**4CL4 (4-coumarate--CoA ligase 4) in Oryza sativa**

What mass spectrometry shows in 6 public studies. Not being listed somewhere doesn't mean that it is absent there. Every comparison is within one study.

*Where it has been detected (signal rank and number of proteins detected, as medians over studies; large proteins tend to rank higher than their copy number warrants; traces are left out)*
  leaf (Oryza sativa with Magnaporthe oryzae) [rank 380 of 2300 (1 study)]
  leaf [rank 1400 of 6200 (5 studies, 590 to 3400)]
  seedling [rank 2600 of 4200 (1 study)]

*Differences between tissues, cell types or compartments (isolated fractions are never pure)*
  seed vs leaf [Oryza sativa]: 7x lower (n=3)